**Saccharomyces cerevisiae CAP2 (F-actin-capping protein subunit beta)**

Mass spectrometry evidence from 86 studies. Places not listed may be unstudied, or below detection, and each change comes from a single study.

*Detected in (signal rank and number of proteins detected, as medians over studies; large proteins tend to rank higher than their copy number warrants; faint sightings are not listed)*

cultured cells | #880 of 3000 (78 studies, middle half 680 to 1100)
meiotic cells | #820 of 2600 (1 study)
colonies | #810 of 2500 (1 study)

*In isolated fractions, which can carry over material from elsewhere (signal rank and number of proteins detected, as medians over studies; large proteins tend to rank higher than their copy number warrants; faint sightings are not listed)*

cultured cells, soluble fraction | #620 of 2700 (2 studies, 560 to 680)
cultured cells, nucleus | #920 of 3300 (1 study)

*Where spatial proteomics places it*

actin-associated | yeast cells
actin cytoskeleton | yeast cells

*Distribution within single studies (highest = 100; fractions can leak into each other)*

fractions of cultured cells: whole 100, crude membranes 20, ER membranes, Rtn1 immunoisolation 19, carbonate-washed membranes 12
fractions of cultured cells: 100 kDa filter retentate 100, 50 kDa filter retentate 91, 30 kDa filter retentate 13
fractions of cultured cells: cytosol 100, 1,000 g pellet 59, 3,000 g pellet 45, 6,000 g pellet 29, down to 78,000 g pellet 2

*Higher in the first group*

tunicamycin (4 h) vs untreated — wild-type Saccharomyces cerevisiae cells grown in SCD medium — 1.7x (n=4)
42 °C for 60 min vs 25 °C, Hsf1-depleted Msn2/4-deleted cells — Saccharomyces cerevisiae cells — 1.9x (n=3)
37 °C for 60 min vs 25 °C, Hsf1-depleted Msn2/4-deleted cells — Saccharomyces cerevisiae cells — 2.6x (n=3)
Hsf1 depletion with Msn2/Msn4 deletion vs wild type, at 37 °C for 60 min — Saccharomyces cerevisiae cells — 2.1x (n=3)
FAS2 promoter and 5' UTR swap vs wild type — baker's yeast cells — 1.6x (n=4)

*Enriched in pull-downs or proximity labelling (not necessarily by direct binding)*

HA-PUB1 mutant N pull-down vs background control pull-down — anti-HA pull-downs from Saccharomyces cerevisiae cell lysates — 2.1x (n=5)

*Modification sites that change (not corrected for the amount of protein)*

S267 phosphorylation (P13517): 8 days of starvation vs exponential growth, both untreated — Saccharomyces cerevisiae cells grown in SD medium — quantified only in day 8 untreated (n=3)
S268 phosphorylation (P13517): 8 days of starvation vs exponential growth, both untreated — Saccharomyces cerevisiae cells grown in SD medium — quantified only in day 8 untreated (n=3)
S268 phosphorylation (P13517): starvation vs exponential growth — Saccharomyces cerevisiae BY4741 cells — 16x higher (n=2)
S92 phosphorylation (P13517): heat shock vs exponential growth, both untreated — Saccharomyces cerevisiae cells grown in SD medium — quantified only in exponential untreated (n=3)